**Rattus norvegicus Next to BRCA1 gene 1 protein (Nbr1)**

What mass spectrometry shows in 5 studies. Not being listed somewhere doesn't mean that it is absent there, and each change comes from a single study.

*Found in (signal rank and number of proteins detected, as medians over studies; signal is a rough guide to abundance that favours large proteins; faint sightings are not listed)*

• primitive heart tube — #2900 of 7100 (1 study)
• INS-1 832/13 cells — #2200 of 3200 (1 study)
• heart primordium — #3900 of 7200 (1 study)
• INS-1E cells — #5800 of 10000 (1 study)

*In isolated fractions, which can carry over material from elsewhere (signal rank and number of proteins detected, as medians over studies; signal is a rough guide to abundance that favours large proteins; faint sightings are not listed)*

• INS-1E cells, nucleus — #2800 of 9300 (1 study)

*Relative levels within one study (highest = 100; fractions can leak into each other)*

• fractions of INS-1E cells: nucleus 100, cytoplasm 24, whole 23, membranes 20

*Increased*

• membrane-enriched fraction of rat L6 myoblast cell line differentiated into myotubes | 7-day myotubes vs undifferentiated myoblasts | 1.8x (n=3)
• rat alveolar macrophage NR8383 cells | iE-DAP with CDX vs iE-DAP alone | 2.4x (n=4)

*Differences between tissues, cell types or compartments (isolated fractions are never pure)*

• Rattus norvegicus INS-1E cells | nucleus vs total lysate | 4.1x higher (n=3)